Proteins in leaves of well-watered tomato seedlings [1-259 of 2076]

Tomato seedlings were raised in cavity trays, transplanted and acclimated before a drought experiment. That experiment had three stages: a first drought that primes the plants, a short recovery on water, and a second drought. These plants were the controls and were kept well-watered through all three stages. Leaf proteins were extracted in urea, digested with trypsin, labelled with isobaric TMT tags and fractionated before mass spectrometry.

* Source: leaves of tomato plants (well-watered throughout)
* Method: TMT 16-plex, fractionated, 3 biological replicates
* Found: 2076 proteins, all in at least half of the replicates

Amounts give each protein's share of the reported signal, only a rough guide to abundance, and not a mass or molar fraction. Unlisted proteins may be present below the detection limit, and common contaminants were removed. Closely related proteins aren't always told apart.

| rank | id | protein | amount (%) |
| --- | --- | --- | --- |
| 1 | atpA | ATP synthase subunit alpha, chloroplastic | 1.3 |
| 2 | atpB | ATP synthase subunit beta, chloroplastic | 1 |
| 3 | psbC | Photosystem II CP43 reaction center protein | 1 |
| 4 | psaD | Photosystem I reaction center subunit II, chloroplastic | 0.85 |
| 5 | OEE1 | Oxygen-evolving enhancer protein 1, chloroplastic | 0.83 |
| 6 | PSBO | Oxygen-evolving enhancer protein 1, chloroplastic | 0.79 |
| 7 | LOC101249777 | Ribulose bisphosphate carboxylase/oxygenase activase, chloroplastic | 0.73 |
| 8 | rbcL | Ribulose bisphosphate carboxylase large chain | 0.69 |
| 9 | psaB | Photosystem I P700 chlorophyll a apoprotein A2 | 0.67 |
| 10 | PsbQ | Photosystem II oxygen-evolving complex protein 3 | 0.61 |
| 11 | A0A3Q7H287 | PSI subunit V | 0.58 |
| 12 | LOC101246028 | Glutamine amidotransferase type-2 domain-containing protein | 0.52 |
| 13 | LOC101249445 | Glyceraldehyde-3-phosphate dehydrogenase | 0.51 |
| 14 | LOC101249002 | Chlorophyll a-b binding protein, chloroplastic | 0.51 |
| 15 | A0A3Q7FRE5 | Rhodanese domain-containing protein | 0.48 |
| 16 | psaA | Photosystem I P700 chlorophyll a apoprotein A1 | 0.47 |
| 17 | psbB | Photosystem II CP47 reaction center protein | 0.46 |
| 18 | CD4B | ATP-dependent Clp protease ATP-binding subunit ClpA homolog CD4B, chloroplastic | 0.46 |
| 19 | rps16 | Small ribosomal subunit protein bS16c | 0.44 |
| 20 | A0A3Q7HGJ9 | Phosphoglycerate kinase | 0.43 |
| 21 | LOC100037730 | AAA+ ATPase domain-containing protein | 0.42 |
| 22 | FBA3 | Fructose-bisphosphate aldolase | 0.41 |
| 23 | LOC101261284 | Ferredoxin--NADP reductase, chloroplastic | 0.4 |
| 24 | psbD | Photosystem II D2 protein | 0.39 |
| 25 | CAB3C | Chlorophyll a-b binding protein 3C, chloroplastic | 0.37 |
| 26 | EO | 2-methylene-furan-3-one reductase | 0.36 |
| 27 | A0A3Q7HFK3 | Uncharacterized protein | 0.34 |
| 28 | petA | Cytochrome f | 0.34 |
| 29 | PSBP | Oxygen-evolving enhancer protein 2, chloroplastic | 0.33 |
| 30 | LOC101267273 | Heat shock 70 kDa protein, mitochondrial | 0.33 |
| 31 | A0A3Q7GLK1 | Sedoheptulose-1,7-bisphosphatase, chloroplastic | 0.32 |
| 32 | LOC101251929 | Thioredoxin domain-containing protein | 0.31 |
| 33 | LOC101262737 | DUF642 domain-containing protein | 0.3 |
| 34 | PEPC2 | phosphoenolpyruvate carboxylase | 0.29 |
| 35 | A0A3Q7IDX8 | transketolase | 0.29 |
| 36 | LOC101256951 | Rhodanese domain-containing protein | 0.28 |
| 37 | A0A3Q7EQ38 | phosphoribosylamine--glycine ligase | 0.28 |
| 38 | PSBS | Photosystem II 22 kDa protein, chloroplastic | 0.28 |
| 39 | HrBP1 | Harpin binding protein 1 | 0.27 |
| 40 | LOC101262961 | Rhodanese domain-containing protein | 0.27 |
| 41 | LOC101257969 | NAD(P)-binding domain-containing protein | 0.27 |
| 42 | LOC101253094 | NAD-dependent epimerase/dehydratase domain-containing protein | 0.27 |
| 43 | LOC101248086 | Ribosomal protein L6 alpha-beta domain-containing protein | 0.27 |
| 44 | LOC101256124 | Ribosomal protein | 0.26 |
| 45 | A0A3Q7IAC1 | (S)-2-hydroxy-acid oxidase | 0.26 |
| 46 | LOC101245558 | Elongation factor Ts, mitochondrial | 0.25 |
| 47 | LOC101253342 | ATP synthase gamma chain, chloroplastic | 0.25 |
| 48 | P17786 | Elongation factor 1-alpha | 0.25 |
| 49 | LOC101254008 | Aconitate hydratase | 0.25 |
| 50 | Q08307 | Polyphenol oxidase E, chloroplastic | 0.25 |
| 51 | ER69 | 5-methyltetrahydropteroyltriglutamate--homocysteine S-methyltransferase | 0.24 |
| 52 | P49118 | Luminal-binding protein | 0.23 |
| 53 | LOC101255322 | Phosphoribulokinase | 0.23 |
| 54 | A0A3Q7FW21 | Uncharacterized protein | 0.23 |
| 55 | psbA | Photosystem II protein D1 | 0.22 |
| 56 | LOC101249137 | Aminomethyltransferase | 0.22 |
| 57 | LOC101253410 | NAD(P)-binding domain-containing protein | 0.22 |
| 58 | A0A3Q7F952 | Clp R domain-containing protein | 0.22 |
| 59 | A0A3Q7FFY2 | Photosystem II stability/assembly factor | 0.22 |
| 60 | A0A3Q7ESN3 | Peptidase M16C associated domain-containing protein | 0.22 |
| 61 | sir | assimilatory sulfite reductase (ferredoxin) | 0.21 |
| 62 | LOC101251215 | SRP54-type proteins GTP-binding domain-containing protein | 0.21 |
| 63 | LOC101254439 | Serine hydroxymethyltransferase | 0.21 |
| 64 | SAHH | Adenosylhomocysteinase | 0.21 |
| 65 | PSBR | Photosystem II 10 kDa polypeptide, chloroplastic | 0.21 |
| 66 | mdh | Malate dehydrogenase | 0.21 |
| 67 | CAB4/CAB5 | Chlorophyll a-b binding protein 4, chloroplastic | 0.2 |
| 68 | LOC100191110 | Glycerate dehydrogenase | 0.2 |
| 69 | CAB8 | Chlorophyll a-b binding protein 8, chloroplastic | 0.2 |
| 70 | LOC101258104 | TPM domain-containing protein | 0.2 |
| 71 | PIP1-3 | Plasmamembrane intrinsic protein 13 | 0.2 |
| 72 | A0A3Q7HVI0 | Serine protease | 0.2 |
| 73 | PGH1 | Enolase | 0.2 |
| 74 | A0A3Q7JN23 | ADP/ATP translocase | 0.19 |
| 75 | LOC101266270 | Coatomer subunit delta | 0.19 |
| 76 | LOC101264394 | Mitochondrial outer membrane protein porin of 34 kDa | 0.19 |
| 77 | LOC101257782 | PdxS/SNZ N-terminal domain-containing protein | 0.19 |
| 78 | LOC101246658 | Ribosomal protein L23/L25 N-terminal domain-containing protein | 0.19 |
| 79 | A0A3Q7J4Q2 | PPIase cyclophilin-type domain-containing protein | 0.18 |
| 80 | LOC101248140 | Cyanobacterial aminoacyl-tRNA synthetase CAAD domain-containing protein | 0.18 |
| 81 | A0A3Q7EDX6 | S1 motif domain-containing protein | 0.18 |
| 82 | PMEU1 | Pectinesterase/pectinesterase inhibitor U1 | 0.18 |
| 83 | TFT3 | 14-3-3 protein 3 | 0.18 |
| 84 | A0A3Q7E7B4 | PDZ domain-containing protein | 0.18 |
| 85 | LOC101264261 | Plant heme peroxidase family profile domain-containing protein | 0.18 |
| 86 | Cpn21 | Chaperonin 21 | 0.18 |
| 87 | LOC101245683 | Elongation factor G, chloroplastic | 0.18 |
| 88 | LOC101262000 | ATP synthase 24 kDa subunit, mitochondrial | 0.17 |
| 89 | A0A3Q7F720 | 60S ribosomal protein L7a | 0.17 |
| 90 | LOC101245244 | Elongation factor Tu | 0.17 |
| 91 | LOC101252603 | NADP-dependent oxidoreductase domain-containing protein | 0.17 |
| 92 | LOC101244563 | Alpha-L-arabinofuranosidase B arabinose-binding domain-containing protein | 0.17 |
| 93 | FBA7 | Fructose-bisphosphate aldolase | 0.16 |
| 94 | HSC80 | Heat shock cognate protein 80 | 0.16 |
| 95 | FBA2 | Fructose-bisphosphate aldolase | 0.16 |
| 96 | A0A3Q7IXE6 | Patellin-3 | 0.16 |
| 97 | A0A3Q7HG48 | RING-type domain-containing protein | 0.16 |
| 98 | LOC544217 | NAD-dependent epimerase/dehydratase domain-containing protein | 0.16 |
| 99 | LOC101254866 | Uncharacterized protein | 0.16 |
| 100 | LOC101268253 | Leucine-rich repeat-containing N-terminal plant-type domain-containing protein | 0.16 |
| 101 | A0A3Q7HIP9 | Protein disulfide-isomerase | 0.15 |
| 102 | LOC543515 | Fibronectin type III-like domain-containing protein | 0.15 |
| 103 | LOC101243905 | thioredoxin-dependent peroxiredoxin | 0.15 |
| 104 | LOC101259570 | 60S ribosomal protein L4 C-terminal domain-containing protein | 0.15 |
| 105 | A0A3Q7HZM0 | PX domain-containing protein | 0.15 |
| 106 | A0A3Q7HJU0 | Pectin acetylesterase | 0.15 |
| 107 | A0A3Q7H0Y2 | Plasma membrane ATPase | 0.15 |
| 108 | LOC101264980 | 23 kDa subunit of oxygen evolving system of photosystem II | 0.15 |
| 109 | atpF | ATP synthase subunit b, chloroplastic | 0.15 |
| 110 | LOC101244604 | 30S ribosomal protein S3, chloroplastic | 0.15 |
| 111 | LOC101255295 | Ribosomal protein L18e/L15P domain-containing protein | 0.15 |
| 112 | A0A3Q7J418 | adenylate kinase | 0.15 |
| 113 | A0A3Q7HG29 | Multifunctional fusion protein | 0.15 |
| 114 | ca2 | Carbonic anhydrase | 0.15 |
| 115 | LOC101256971 | Alpha-glucosidase | 0.15 |
| 116 | FKBP16-4 | peptidylprolyl isomerase | 0.15 |
| 117 | A0A3Q7GGP4 | Mitochondrial-processing peptidase subunit beta, mitochondrial | 0.15 |
| 118 | LOC101260332 | Triosephosphate isomerase, cytosolic | 0.14 |
| 119 | LOC101266598 | RuBisCO large subunit-binding protein subunit alpha, chloroplastic | 0.14 |
| 120 | P35057 | Histone H4 | 0.14 |
| 121 | LOC101257684 | hydroxymethylbilane synthase | 0.14 |
| 122 | LOC101253560 | 20 kDa chaperonin, chloroplastic | 0.14 |
| 123 | A0A3Q7GV49 | Protein kinase domain-containing protein | 0.14 |
| 124 | LOC101253117 | RuBisCO large subunit-binding protein subunit beta, chloroplastic | 0.14 |
| 125 | UBI3 | Ubiquitin-ribosomal protein eS31 fusion protein | 0.14 |
| 126 | LOC101260070 | Glycine cleavage system P protein | 0.14 |
| 127 | A0A3Q7HUQ3 | Glyceraldehyde-3-phosphate dehydrogenase | 0.14 |
| 128 | A0A3Q7H2S3 | Uncharacterized protein | 0.14 |
| 129 | LOC101248497 | phosphoglycerate mutase (2,3-diphosphoglycerate-independent) | 0.14 |
| 130 | A0A3Q7J9P7 | Cytochrome c domain-containing protein | 0.13 |
| 131 | A0A3Q7HVI4 | Uncharacterized protein | 0.13 |
| 132 | LOC101258673 | Aspartic proteinase | 0.13 |
| 133 | rpl2-A | Large ribosomal subunit protein uL2cz/uL2cy | 0.13 |
| 134 | gMDH | malate dehydrogenase | 0.13 |
| 135 | ACI36 | Oxoglutarate/malate translocator | 0.13 |
| 136 | RPL3 | Ribosomal protein L3 | 0.13 |
| 137 | A0A3Q7GQZ4 | Calreticulin | 0.13 |
| 138 | LOC101245344 | Band 7 domain-containing protein | 0.13 |
| 139 | LOC101266666 | Uncharacterized protein | 0.13 |
| 140 | LOC101262892 | Uncharacterized protein | 0.13 |
| 141 | LOC100500729 | Alpha-mannosidase | 0.13 |
| 142 | A0A3Q7F3S5 | S5 DRBM domain-containing protein | 0.13 |
| 143 | LOC100529104 | Beta-hexosaminidase | 0.13 |
| 144 | A0A3Q7IB34 | Band 7 domain-containing protein | 0.12 |
| 145 | rps7-A | Small ribosomal subunit protein uS7cz/uS7cy | 0.12 |
| 146 | LOC101261919 | ATP synthase subunit beta | 0.12 |
| 147 | LOC101262875 | Mitochondrial carrier protein | 0.12 |
| 148 | Q42882 | Glucose-1-phosphate adenylyltransferase small subunit, chloroplastic | 0.12 |
| 149 | LOC101257700 | Ribosome-recycling factor, chloroplastic | 0.12 |
| 150 | LOC101264734 | Subtilisin-like protease | 0.12 |
| 151 | A0A3Q7I6B5 | Elongation factor Tu | 0.12 |
| 152 | LOC101262042 | DOMON domain-containing protein | 0.12 |
| 153 | A0A3Q7FTM5 | Ribonuclease | 0.12 |
| 154 | LOC101245302 | NAD(P)-binding domain-containing protein | 0.12 |
| 155 | RBCS3/RBCS4 | Ribulose bisphosphate carboxylase small subunit, chloroplastic 3 | 0.12 |
| 156 | LOC101263049 | Peptidyl-prolyl cis-trans isomerase | 0.12 |
| 157 | LOC101247015 | Naphthoate synthase | 0.12 |
| 158 | LOC101267287 | phosphoglucomutase (alpha-D-glucose-1,6-bisphosphate-dependent) | 0.11 |
| 159 | LOC101260417 | B12D protein | 0.11 |
| 160 | A0A3Q7FEJ3 | Uncharacterized protein | 0.11 |
| 161 | A0A3Q7H717 | H(+)-exporting diphosphatase | 0.11 |
| 162 | K4D2A4 | Ribosomal protein S7 domain-containing protein | 0.11 |
| 163 | A0A3Q7FKK5 | Thylakoid lumenal 17.4 kDa protein, chloroplastic | 0.11 |
| 164 | LOC101267885 | phosphoglucomutase (alpha-D-glucose-1,6-bisphosphate-dependent) | 0.11 |
| 165 | A0A3Q7ERU3 | EGF-like domain-containing protein | 0.11 |
| 166 | LOC101247532 | 50S ribosomal protein L3, chloroplastic | 0.11 |
| 167 | LOC101262019 | AB hydrolase-1 domain-containing protein | 0.11 |
| 168 | LOC101245421 | Photosystem I reaction center subunit III | 0.11 |
| 169 | A0A3Q7FAE2 | peptidylprolyl isomerase | 0.11 |
| 170 | A0A3Q7EK65 | Arginase | 0.11 |
| 171 | LOC101257857 | Dihydrolipoamide acetyltransferase component of pyruvate dehydrogenase complex | 0.11 |
| 172 | A0A3Q7J3Y7 | Uncharacterized protein | 0.11 |
| 173 | LOC101253367 | Uncharacterized protein | 0.11 |
| 174 | A0A3Q7FNL7 | 40S ribosomal protein S3a | 0.11 |
| 175 | PR1B1 | Pathogenesis-related leaf protein 4 | 0.11 |
| 176 | EXPA5 | Expansin | 0.11 |
| 177 | A0A3Q7ITC1 | Plant heme peroxidase family profile domain-containing protein | 0.11 |
| 178 | A0A3Q7FPR2 | RRM domain-containing protein | 0.11 |
| 179 | ndhH | NAD(P)H-quinone oxidoreductase subunit H, chloroplastic | 0.11 |
| 180 | A0A3Q7GM08 | aldehyde dehydrogenase (NAD(+)) | 0.11 |
| 181 | SQD1 | UDP-sulfoquinovose synthase | 0.11 |
| 182 | LOC778302 | Uncharacterized protein | 0.11 |
| 183 | LOC101244132 | Vacuolar proton pump subunit B | 0.11 |
| 184 | A0A3Q7IKX3 | asparagine--tRNA ligase | 0.11 |
| 185 | LOC101255921 | Hyaluronan/mRNA-binding protein domain-containing protein | 0.11 |
| 186 | LOC101249784 | 40S ribosomal protein S15 | 0.11 |
| 187 | A0A3Q7FJJ3 | Actin | 0.1 |
| 188 | LOC101250927 | Chaperonin CPN60-2, mitochondrial | 0.1 |
| 189 | A0A3Q7G7T0 | peroxidase | 0.1 |
| 190 | TD2 | Threonine dehydratase 2 biosynthetic, chloroplastic | 0.1 |
| 191 | LOC101265176 | V-type proton ATPase subunit a | 0.1 |
| 192 | A0A3Q7JLN4 | ATP synthase subunit alpha, mitochondrial | 0.1 |
| 193 | LOC101260136 | 30S ribosomal protein S13, chloroplastic | 0.1 |
| 194 | A0A3Q7G7W4 | Uncharacterized protein | 0.1 |
| 195 | LOC101246616 | D-3-phosphoglycerate dehydrogenase | 0.1 |
| 196 | LOC101248935 | UTP--glucose-1-phosphate uridylyltransferase | 0.1 |
| 197 | LOC544237 | Dihydrolipoyl dehydrogenase | 0.1 |
| 198 | A0A3Q7ILE8 | non-reducing end alpha-L-arabinofuranosidase | 0.1 |
| 199 | PR-5x | Osmotin-like protein PR-5x | 0.1 |
| 200 | A0A3Q7E7Y3 | DEAD-box ATP-dependent RNA helicase 41 | 0.1 |
| 201 | LOC101249580 | Proteasome subunit beta | 0.1 |
| 202 | atpE | ATP synthase epsilon chain, chloroplastic | 0.1 |
| 203 | LOC101264255 | ribose-5-phosphate isomerase | 0.1 |
| 204 | A0A3Q7JHJ2 | 40S ribosomal protein S18 | 0.1 |
| 205 | LOC101264821 | Fructose-bisphosphate aldolase | 0.1 |
| 206 | GWD | Pyruvate phosphate dikinase AMP/ATP-binding domain-containing protein | 0.099 |
| 207 | LOC101259749 | Transketolase-like pyrimidine-binding domain-containing protein | 0.099 |
| 208 | A0A3Q7EL64 | 60S ribosomal protein L36 | 0.099 |
| 209 | A0A3Q7IAA7 | glutathione transferase | 0.099 |
| 210 | A0A3Q7HV28 | Uncharacterized protein | 0.099 |
| 211 | LOC101267576 | Rieske domain-containing protein | 0.099 |
| 212 | A0A3Q7FBR1 | methylmalonate-semialdehyde dehydrogenase (CoA acylating) | 0.098 |
| 213 | LOC101265930 | Ribosomal protein L14e domain-containing protein | 0.098 |
| 214 | K4BDP2 | Phosphorus transporter | 0.098 |
| 215 | LOC101244808 | ATP synthase subunit O, mitochondrial | 0.098 |
| 216 | LOC101255180 | Gfo/Idh/MocA-like oxidoreductase N-terminal domain-containing protein | 0.098 |
| 217 | GR | Glutathione reductase | 0.097 |
| 218 | A0A3Q7GYC4 | V-type proton ATPase catalytic subunit A | 0.097 |
| 219 | A0A3Q7IJ97 | Tr-type G domain-containing protein | 0.097 |
| 220 | A0A3Q7H040 | Trigger factor ribosome-binding bacterial domain-containing protein | 0.097 |
| 221 | LOC101254189 | Outer envelope pore protein 37, chloroplastic | 0.096 |
| 222 | A0A3Q7ETP9 | Uncharacterized protein | 0.096 |
| 223 | A0A3Q7FU78 | Calnexin | 0.096 |
| 224 | A0A3Q7FEB3 | 40S ribosomal protein SA | 0.096 |
| 225 | LOC101260852 | fructose-bisphosphatase | 0.096 |
| 226 | LOC101256669 | 50S ribosomal protein L10, chloroplastic | 0.095 |
| 227 | rps3 | Small ribosomal subunit protein uS3c | 0.094 |
| 228 | A0A3Q7GQM4 | Uncharacterized protein | 0.094 |
| 229 | ALD3H1 | Aldehyde dehydrogenase | 0.094 |
| 230 | LOC101262461 | Leucine-rich repeat-containing N-terminal plant-type domain-containing protein | 0.094 |
| 231 | POR2 | NADPH-protochlorophyllide oxidoreductase | 0.094 |
| 232 | LOC101267024 | Histone H2B | 0.094 |
| 233 | A0A3Q7GX88 | Protein disulfide-isomerase | 0.093 |
| 234 | LOC101252237 | Enoyl-[acyl-carrier-protein] reductase (NADH) | 0.093 |
| 235 | GAPC2 | Glyceraldehyde-3-phosphate dehydrogenase | 0.093 |
| 236 | LOC101263216 | Uncharacterized protein | 0.092 |
| 237 | LOC101267604 | Purple acid phosphatase | 0.092 |
| 238 | A0A3Q7I5W4 | Ribosomal protein L18e/L15P domain-containing protein | 0.092 |
| 239 | A0A3Q7H004 | DUF1995 domain-containing protein | 0.091 |
| 240 | gldh | FAD-binding PCMH-type domain-containing protein | 0.091 |
| 241 | AFRR | Monodehydroascorbate reductase | 0.091 |
| 242 | LOC101251661 | V-type proton ATPase subunit C | 0.091 |
| 243 | A0A3Q7HSH1 | 40S ribosomal protein S6 | 0.09 |
| 244 | A0A3Q7FXR7 | Bet v I/Major latex protein domain-containing protein | 0.09 |
| 245 | TIL | Temperature-induced lipocalin | 0.09 |
| 246 | LOC101267346 | pyruvate, phosphate dikinase | 0.089 |
| 247 | LOC101263823 | O-fucosyltransferase family protein | 0.089 |
| 248 | Q7M1K8 | Chlorophyll a-b binding protein, chloroplastic | 0.089 |
| 249 | LOC101268326 | Plastid lipid-associated protein/fibrillin conserved domain-containing protein | 0.089 |
| 250 | LOC101252680 | Methyltransferase | 0.088 |
| 251 | A0A3Q7G4W7 | inositol-3-phosphate synthase | 0.088 |
| 252 | A0A3Q7FMY9 | PDZ domain-containing protein | 0.088 |
| 253 | A0A3Q7JG33 | Beta-fructofuranosidase | 0.088 |
| 254 | LOC101268403 | 50S ribosomal protein L29, chloroplastic | 0.088 |
| 255 | A0A3Q7H1L0 | peptidylprolyl isomerase | 0.088 |
| 256 | ALDH11A3a | Aldehyde dehydrogenase domain-containing protein | 0.087 |
| 257 | LOC101252946 | Ribosomal protein L6 N-terminal domain-containing protein | 0.087 |
| 258 | A0A3Q7H112 | Peptidase M24 domain-containing protein | 0.087 |
| 259 | LOC543930 | Protein MAINTENANCE OF PSII UNDER HIGH LIGHT 1 | 0.087 |

The most abundant proteins are the photosynthetic machinery of the chloroplast: the thylakoid ATP synthase, core subunits of photosystems I and II, and the oxygen-evolving complex. Rubisco activase and Calvin cycle enzymes also rank high, the latter including glyceraldehyde-3-phosphate dehydrogenase, phosphoglycerate kinase, aldolase, sedoheptulose-1,7-bisphosphatase and transketolase. Glycolate oxidase from the photorespiratory pathway and chloroplast polyphenol oxidase are also among the leading entries.